Title: Homo sapiens DPP4 – Dipeptidyl peptidase 4 [P27487] (entries 1 to 288 of 577)

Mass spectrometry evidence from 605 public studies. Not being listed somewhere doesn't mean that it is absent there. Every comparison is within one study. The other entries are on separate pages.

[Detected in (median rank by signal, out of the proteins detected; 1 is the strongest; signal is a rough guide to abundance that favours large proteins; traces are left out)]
* C3A cells | rank 20 of 3400 (1 study)
* CD4+ CAR-T cells | rank 36 of 5100 (1 study)
* Capan-2 cells | rank 38 of 4900 (1 study)
* kidney tubular epithelial cells | rank 69 of 9200 (1 study)
* 3D intestinal model | rank 26 of 1100 (1 study)
* hepatocyte-like cells | rank 55 of 3300 (1 study)
* 3D intestinal model (Homo sapiens with Entamoeba histolytica) | rank 34 of 1200 (1 study)
* valve interstitial cells | rank 87 of 7600 (1 study)
* HPNE cells | rank 75 of 4900 (1 study)
* municipal wastewater influent (microbial community with Homo sapiens) | rank 110 of 9000 (1 study)
* kidney cortex | rank 92 of 6200 (1 study)
* gut microbiome (microbial community with Homo sapiens) | rank 41 of 790 (1 study)
* feces | rank 44 of 610 (1 study)
* 3D bone model | rank 110 of 3300 (1 study)
* myospheres | rank 100 of 2500 (1 study)
* kidney tubules | rank 150 of 5000 (1 study)
* WI-38 cells | rank 110 of 2500 (1 study)
* feces (microbial community with Homo sapiens) | rank 34 of 220 (4 studies, 23 to 870)
* CD8+ T cell clones | rank 120 of 2800 (1 study)
* kidney tubulointerstitium | rank 210 of 6800 (1 study)
* Tig120 fibroblasts | rank 150 of 3500 (1 study)
* testicular peritubular cells | rank 130 of 2600 (2 studies, 120 to 150)
* SW1710 cells | rank 140 of 2500 (1 study)
* proximal tubular epithelial cells | rank 220 of 6400 (1 study)
* pericytes | rank 240 of 6500 (1 study)
* skeletal muscle myotubes | rank 190 of 3400 (2 studies, 150 to 240)
* stool | rank 68 of 370 (1 study)
* pericytes (Homo sapiens with Severe acute respiratory syndrome coronavirus 2) | rank 290 of 6500 (1 study)
* tubulointerstitium | rank 130 of 1300 (1 study)
* hepatic stellate cells | rank 300 of 6400 (1 study)
* sperm | rank 210 of 3300 (8 studies, middle half 120 to 350)
* pericytes (Homo sapiens with Human immunodeficiency virus 1 with Severe acute respiratory syndrome coronavirus 2) | rank 300 of 6500 (1 study)
* adipocytes | rank 220 of 3000 (1 study)
* pancreatic β-like cell spheroids | rank 200 of 2400 (1 study)
* coronary artery smooth muscle cells | rank 250 of 3600 (2 studies, 79 to 430)
* hepatic progenitor cells | rank 250 of 3400 (1 study)
* Caco-2 cells | rank 300 of 4500 (5 studies, 38 to 530)
* CD8+ CAR-T cells | rank 350 of 6400 (1 study)
* skin mast cells | rank 240 of 2900 (1 study)
* choroid plexus organoids | rank 360 of 6300 (1 study)
* IGROV1 cells | rank 330 of 5200 (1 study)
* kidney | rank 250 of 2700 (10 studies, middle half 220 to 340)
* Hep3B2.1-7 cells | rank 400 of 6600 (1 study)
* prostate | rank 250 of 2500 (5 studies, 140 to 520)
* fibroblasts (Homo sapiens with Human betaherpesvirus 5) | rank 410 of 6900 (1 study)
* terminal ileum | rank 200 of 1500 (1 study)
* Caco-2 cells (Homo sapiens with Severe acute respiratory syndrome coronavirus 2) | rank 370 of 5100 (4 studies, 140 to 500)
* muscle-tendon tissue | rank 290 of 3000 (1 study)
* uterine fluid | rank 260 of 2400 (1 study)
* cardiac microtissue | rank 310 of 3300 (1 study)
* GP2d cells | rank 440 of 6200 (1 study)
* bile | rank 250 of 2000 (2 studies, 180 to 320)
* ileum | rank 360 of 3500 (1 study)
* stool microbiome (microbial community with Homo sapiens) | rank 170 of 720 (1 study)
* pancreatic duct-like organoids | rank 420 of 4200 (1 study)
* SW1463 cells | rank 600 of 8600 (1 study)
* induced hepatocytes | rank 500 of 5900 (1 study)
* dermal fibroblasts | rank 480 of 5300 (10 studies, middle half 280 to 1500)
* urine | rank 200 of 900 (13 studies, middle half 150 to 280)
* KM12C cells | rank 570 of 6800 (1 study)
* semen | rank 250 of 1300 (2 studies, 100 to 400)
* amniotic fluid cells | rank 310 of 1800 (3 studies, 110 to 590)
* KURAMOCHI cells | rank 530 of 5100 (1 study)
* renal proximal tubular epithelial cells | rank 650 of 7500 (1 study)
* gingival fibroblasts (Homo sapiens with Human alphaherpesvirus 1) | rank 540 of 5200 (1 study)
* dermis | rank 380 of 2500 (2 studies, 150 to 600)
* mesangial cells | rank 620 of 6800 (1 study)
* chorionic villi | rank 260 of 1100 (2 studies, 140 to 380)
* MRC-5 cells | rank 460 of 3600 (2 studies, 220 to 700)
* KM12SM cells | rank 630 of 6700 (1 study)
* foreskin fibroblasts | rank 430 of 3000 (3 studies, 360 to 880)
* metastatic tumor | rank 360 of 2100 (1 study)
* cytotrophoblast progenitor cells | rank 430 of 2900 (1 study)
* CD4+CCR6+ T cells | rank 580 of 5000 (1 study)
* adipose tissue mast cells | rank 460 of 3000 (1 study)
* renal proximal tubular epithelial cells (Homo sapiens with BK polyomavirus) | rank 730 of 7500 (1 study)
* brown adipocytes | rank 470 of 3100 (1 study)
* osteoblasts | rank 710 of 7100 (1 study)
* cardiac fibroblasts | rank 480 of 3200 (2 studies, 230 to 740)
* cholangiocytes | rank 760 of 7500 (1 study)
* KM12L4a cells | rank 660 of 5600 (1 study)
* cultured adipocytes | rank 690 of 6000 (1 study)
* HepAD38 cells | rank 600 of 4400 (1 study)
* bronchoalveolar lavage fluid | rank 400 of 1900 (4 studies, 180 to 1700)
* placenta | rank 360 of 1600 (3 studies, 170 to 550)
* seminal plasma | rank 200 of 460 (2 studies, 49 to 340)
* iPSC-derived microglia | rank 470 of 2600 (2 studies, 230 to 710)
* HFF-1 cells (Homo sapiens with Human betaherpesvirus 5) | rank 650 of 5100 (1 study)
* synovial membrane | rank 770 of 7000 (1 study)
* RMG-1 cells | rank 470 of 2500 (1 study)
* ileal surface epithelium | rank 300 of 1100 (1 study)
* placenta barrier model | rank 790 of 7000 (1 study)
* mesenchymal stem cells | rank 550 of 3300 (3 studies, 480 to 2800)
* epithelium overlying fibroblastic foci | rank 490 of 2500 (1 study)
* Huh7 cells (Homo sapiens with MERS coronavirus) | rank 820 of 6900 (1 study)
* tear fluid | rank 530 of 2700 (6 studies, 300 to 2100)
* HepG2 cells | rank 830 of 6400 (18 studies, middle half 500 to 1600)
* AsPC-1 cells | rank 660 of 4000 (3 studies, 300 to 710)
* blood serum | rank 230 of 480 (2 studies, 190 to 270)
* pleura | rank 790 of 5500 (1 study)
* ovarian carcinoma | rank 750 of 4400 (1 study)
* JHOC-5 cells | rank 950 of 6900 (2 studies, 550 to 1300)
* microglia | rank 980 of 7200 (1 study)
* HepaRG cells | rank 520 of 2000 (2 studies, 120 to 920)
* HPAF-II cells | rank 680 of 3400 (2 studies, 40 to 1300)
* inner annulus fibrosus | rank 360 of 970 (1 study)
* internal thoracic artery endothelial cells | rank 640 of 3000 (1 study)
* thyroid gland | rank 740 of 4000 (3 studies, 700 to 1300)
* saliva | rank 330 of 770 (5 studies, 88 to 420)
* decidua | rank 520 of 1900 (1 study)
* liver spheroids | rank 730 of 3700 (2 studies, 630 to 820)
* iPSC-derived cardioids | rank 820 of 4600 (1 study)
* kidney organoids | rank 750 of 3800 (2 studies, 560 to 940)
* HCCLM3 cells | rank 930 of 5800 (1 study)
* glomerulus | rank 500 of 1600 (4 studies, 190 to 1200)
* skin | rank 760 of 3600 (8 studies, middle half 610 to 1200)
* activated CD4+ T cells | rank 750 of 3400 (1 study)
* intestinal organoid monolayers (Homo sapiens with microbial community) | rank 1000 of 6300 (1 study)
* saliva (microbial community with Homo sapiens) | rank 430 of 1100 (1 study)
* nucleus pulposus | rank 370 of 830 (1 study)
* Huh7 cells | rank 1100 of 7400 (9 studies, middle half 420 to 1900)
* Huh7 cells (Homo sapiens with SARS coronavirus) | rank 1000 of 6500 (1 study)
* cortex-derived Silk-Ovarioids | rank 320 of 580 (1 study)
* tumor pericytes | rank 980 of 5600 (1 study)
* MRC-5 cells (Homo sapiens with Simian adenovirus Y25 with Severe acute respiratory syndrome coronavirus 2) | rank 1000 of 5900 (1 study)
* glomeruli | rank 840 of 4000 (2 studies, 800 to 880)
* blood plasma | rank 340 of 640 (11 studies, middle half 280 to 360)
* synovial fibroblasts | rank 620 of 2200 (3 studies, 120 to 920)
* temporal artery | rank 880 of 4200 (1 study)
* jejunal mucosa | rank 1100 of 6400 (1 study)
* HFF-1 cells | rank 940 of 4700 (4 studies, 750 to 2000)
* dermal microvascular endothelial cells | rank 1100 of 6500 (1 study)
* intestine | rank 670 of 2400 (2 studies, 200 to 1100)
* lymph node | rank 620 of 2000 (1 study)
* NP/inner annulus fibrosus | rank 440 of 990 (1 study)
* UMRC-2 cells | rank 700 of 2400 (1 study)
* Calu-3 cells | rank 1200 of 7400 (2 studies, 380 to 2100)
* alveoli | rank 540 of 1400 (1 study)
* LS1034 cells | rank 1300 of 7900 (1 study)
* jejunal enterocytes | rank 1200 of 6200 (1 study)
* SKOV3-IP1 cells | rank 1200 of 6300 (1 study)
* surgical drain fluid | rank 620 of 1700 (1 study)
* iPSC-derived macrophages | rank 1000 of 4500 (4 studies, 420 to 1800)
* sputum | rank 680 of 1800 (3 studies, 270 to 1100)
* skin fibroblasts | rank 1100 of 4400 (7 studies, 130 to 4900)
* CD4+ T cells | rank 1400 of 7700 (2 studies, 950 to 1800)
* trophectoderm stem cells | rank 870 of 3000 (1 study)
* bile duct | rank 1100 of 4600 (1 study)
* VCaP cells | rank 1300 of 6300 (2 studies, 1100 to 1400)
* podocytes | rank 840 of 2700 (2 studies, 740 to 950)
* small airway | rank 840 of 2600 (1 study)
* hepatocyte spheroids | rank 920 of 3200 (3 studies, 730 to 930)
* thyroid | rank 730 of 1900 (1 study)
* H226 cells | rank 930 of 3100 (1 study)
* induced regulatory T cells | rank 990 of 3500 (1 study)
* Calu-3 cells (Homo sapiens with Severe acute respiratory syndrome coronavirus 2) | rank 1500 of 7400 (4 studies, 490 to 2100)
* trophoblast stem cells | rank 1200 of 5200 (2 studies, 810 to 1600)
* primary hepatocytes | rank 1200 of 5400 (2 studies, 1200 to 1300)
* 2102Ep cells | rank 1000 of 3200 (1 study)
* granulosa cells | rank 1100 of 4000 (4 studies, 780 to 1400)
* lentoid bodies | rank 1700 of 8700 (1 study)
* pancreatic neuroendocrine neoplasm | rank 1500 of 7000 (1 study)
* peripheral blood mononuclear cells | rank 1400 of 6100 (4 studies, 1200 to 3300)
* metastatic pancreatic ductal adenocarcinoma tumor | rank 1600 of 7000 (1 study)
* KM12 cells | rank 1400 of 5500 (2 studies, 1300 to 1500)
* liver metastasis | rank 1600 of 7000 (1 study)
* lymph node perfusate | rank 730 of 1500 (1 study)
* pancreatic islets | rank 1300 of 4700 (3 studies, 1300 to 1400)
* RPTEC/TERT1 cells | rank 1200 of 4000 (1 study)
* drain fluid | rank 750 of 1500 (1 study)
* olfactory neuroepithelial cells | rank 1100 of 2900 (1 study)
* cancer-associated fibroblasts | rank 1600 of 6700 (2 studies, 280 to 2900)
* ALL-SIL cells | rank 1100 of 3300 (1 study)
* small intestine epithelium | rank 590 of 890 (1 study)
* liver | rank 1400 of 4900 (15 studies, middle half 1100 to 2000)
* HFF-1 cells (Homo sapiens with Monkeypox virus) | rank 1100 of 3000 (1 study)
* lung tumor | rank 1500 of 5700 (4 studies, 1200 to 1900)
* Hs 766T cells | rank 1100 of 2700 (1 study)
* ARPE-19 cells | rank 1900 of 8300 (1 study)
* stem cell-derived islets | rank 1400 of 4700 (1 study)
* esophagus | rank 1400 of 4600 (4 studies, 290 to 3900)
* Caki-2 cells | rank 1200 of 3300 (1 study)
* DKFZ-BT66 cells | rank 1600 of 5700 (1 study)
* fibroblasts | rank 1700 of 6800 (5 studies, 480 to 2800)
* T cells | rank 1300 of 3900 (6 studies, 230 to 2100)
* K029A cells | rank 1700 of 6600 (1 study)
* cartilage chondrocytes | rank 1200 of 3100 (1 study)
* OCI-AML3 cells | rank 1400 of 4300 (1 study)
* Huh7 cells (Homo sapiens with Dengue virus) | rank 920 of 1800 (1 study)
* breast | rank 1700 of 5900 (3 studies, 1600 to 2500)
* amnion | rank 1000 of 2100 (1 study)
* lung | rank 1500 of 4600 (4 studies, 710 to 2000)
* pancreas | rank 1800 of 6300 (2 studies, 340 to 3200)
* embryoid bodies | rank 1600 of 4700 (1 study)
* Huh7 cells (Homo sapiens with Poliovirus) | rank 960 of 1800 (1 study)
* colorectal cancer organoids | rank 1400 of 3700 (2 studies, 740 to 2000)
* HFF cells infected with parasites (Toxoplasma gondii with Homo sapiens) | rank 1500 of 4000 (1 study)
* liver sinusoidal endothelial cells | rank 1900 of 6800 (1 study)
* colon | rank 1500 of 4400 (3 studies, 760 to 2300)
* umbilical vein endothelial cells | rank 1400 of 3400 (2 studies, 970 to 1800)
* CD8+ T cells | rank 1200 of 2500 (2 studies, 640 to 1700)
* kidney endothelial cells | rank 2200 of 8500 (1 study)
* melanoma | rank 1800 of 6100 (2 studies, 1500 to 2200)
* Huh7 cells (Homo sapiens with Zika virus) | rank 1000 of 1800 (1 study)
* cardiac endothelial cells | rank 2200 of 8400 (1 study)
* hepatocytes | rank 1400 of 3500 (7 studies, 1100 to 2200)
* pancreatic stellate cells | rank 1600 of 4200 (1 study)
* Huh1 cells | rank 1900 of 5900 (2 studies, 590 to 3100)
* fibroblasts (Homo sapiens with Murine respirovirus) | rank 2100 of 7300 (1 study)
* Huh7 cells (Homo sapiens with Severe acute respiratory syndrome coronavirus 2) | rank 1900 of 5900 (2 studies, 1800 to 2000)
* RCC4 cells | rank 2000 of 6300 (1 study)
* colorectal tumor | rank 1800 of 5100 (4 studies, 1200 to 2200)
* prostate tumor orthograft (Homo sapiens with Mus musculus) | rank 1400 of 3000 (1 study)
* testis | rank 1100 of 2000 (1 study)
* lung alveoli | rank 1000 of 1700 (1 study)
* soleus muscle | rank 1900 of 5800 (1 study)
* lung microvascular endothelial cells | rank 1700 of 4600 (1 study)
* duodenum | rank 990 of 1500 (1 study)
* lung endothelial cells | rank 2400 of 8500 (1 study)
* enteroids | rank 2100 of 6300 (1 study)
* sonicate fluid | rank 1400 of 2700 (1 study)
* limbal epithelial stem cells | rank 1700 of 4100 (1 study)
* 22Rv1 cells | rank 1900 of 5200 (3 studies, 1200 to 2200)
* LS180 cells | rank 2700 of 11000 (1 study)
* pancreatic tumor | rank 2300 of 7600 (3 studies, 1500 to 3300)
* SNU-423 cells | rank 2200 of 6600 (1 study)
* femoral artery | rank 1600 of 3600 (1 study)
* HUVEC | rank 2300 of 7300 (2 studies, 2000 to 2600)
* A-498 cells | rank 2000 of 5300 (2 studies, 1800 to 2200)
* Caki-1 cells | rank 1300 of 2200 (1 study)
* patient-derived glioblastoma cells | rank 1800 of 4100 (1 study)
* dermal lymphatic endothelial cells | rank 1900 of 4600 (1 study)
* pancreatic stroma | rank 2100 of 5300 (1 study)
* SGBS preadipocytes | rank 1500 of 2600 (1 study)
* jejunal enteroids | rank 2400 of 6700 (1 study)
* HFFF-TERT fibroblasts (Homo sapiens with Vaccinia virus) | rank 2400 of 6900 (2 studies, 2100 to 2700)
* myotubes | rank 1800 of 3700 (2 studies, 1000 to 2500)
* BJ-5ta cells | rank 2300 of 6400 (1 study)
* exocrine pancreas | rank 2400 of 6700 (1 study)
* HFFF2 cells | rank 2400 of 6700 (1 study)
* patient-derived tumoroids | rank 2400 of 6600 (1 study)
* IMR-90 cells | rank 2500 of 7500 (1 study)
* honeycomb cyst airway | rank 1800 of 3500 (1 study)
* right atrial appendage | rank 1900 of 3900 (1 study)
* endothelial colony forming cells | rank 2700 of 8300 (1 study)
* HFFF-TERT fibroblasts | rank 2500 of 6900 (2 studies, 2300 to 2700)
* low-grade serous ovarian carcinoma cell lines | rank 2200 of 5500 (1 study)
* monocyte-derived macrophages | rank 2300 of 5700 (3 studies, 2200 to 3200)
* cerebral organoids | rank 2200 of 5400 (2 studies, 610 to 3900)
* olfactory mucosa | rank 1800 of 3300 (1 study)
* placental villi (Homo sapiens with Zika virus) | rank 1700 of 3200 (1 study)
* visceral adipose tissue | rank 1500 of 2300 (1 study)
* intestinal epithelial cell monolayers | rank 2300 of 5500 (1 study)
* SNU-387 cells | rank 2400 of 6300 (2 studies, 1200 to 3700)
* OECM-1 cells | rank 2500 of 6700 (1 study)
* NCI-H1975 cells | rank 2800 of 7900 (1 study)
* KGN cells | rank 2000 of 4100 (3 studies, 1900 to 2300)
* PC-3 cells | rank 2600 of 6600 (8 studies, middle half 2200 to 3300)
* spleen | rank 1800 of 3200 (1 study)
* low-grade serous ovarian cancer cells | rank 1900 of 3400 (1 study)
* thymus | rank 1800 of 3100 (1 study)
* HFFF2 cells (Homo sapiens with Human betaherpesvirus 5) | rank 2700 of 6800 (1 study)
* skeletal muscle fibers | rank 1600 of 2400 (1 study)
* skull | rank 2100 of 4200 (2 studies, 1300 to 3000)
* colon goblet cells | rank 2700 of 6800 (1 study)
* pancreatic cancer cell lines | rank 2000 of 3500 (1 study)
* KBM-7 cells | rank 2900 of 7500 (1 study)
* gastric cancer cell lines | rank 2900 of 7500 (1 study)
* occipital artery | rank 2200 of 4200 (1 study)
* subcutaneous adipose tissue | rank 2300 of 4800 (2 studies, 1600 to 3100)
* HT-29 cells | rank 3300 of 9100 (3 studies, 2100 to 3800)
* epidermis of skin equivalent | rank 2100 of 3700 (1 study)
* nasal mucosa | rank 2200 of 4000 (1 study)
* left ventricle myocardium | rank 1800 of 2800 (1 study)
* adrenal gland | rank 2900 of 6900 (2 studies, 1800 to 4000)
* astrocytes | rank 2600 of 5600 (1 study)
* HFFF-TERT fibroblasts (Homo sapiens with Human betaherpesvirus 5) | rank 2900 of 7000 (2 studies, 2700 to 3200)
* SCC13 cells | rank 2300 of 4400 (1 study)
* SK-OV-3 cells | rank 2500 of 4900 (2 studies, 2200 to 2700)
* liver endothelial cells | rank 3300 of 8400 (1 study)
* pancreatic ductal adenocarcinoma xenograft (Homo sapiens with Mus musculus) | rank 1900 of 2800 (1 study)
* embryonic stem cells | rank 3500 of 9000 (1 study)
* carotid atherosclerotic plaque | rank 2400 of 4400 (1 study)
* CD3+ T cells | rank 2100 of 3100 (1 study)
* exocrine pancreas parenchyma | rank 2800 of 5900 (1 study)
* tumor | rank 2900 of 6200 (1 study)
* U-87 MG cells | rank 3200 of 7400 (3 studies, 420 to 4600)
* placental villi | rank 2100 of 3200 (1 study)